Serine/threonine-protein kinase Nek5 (NEK5) in Arabidopsis thaliana

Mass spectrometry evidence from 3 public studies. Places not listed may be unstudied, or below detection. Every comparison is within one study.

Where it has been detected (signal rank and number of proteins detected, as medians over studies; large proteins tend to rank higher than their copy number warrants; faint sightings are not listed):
- root — no. 3100 of 4800 (1 study)
- seedling — no. 3500 of 5800 (1 study)

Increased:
- Arabidopsis thaliana plants; nitrogen starvation vs control with nitrogen, in atg5 knockout: 3.9x (n=4)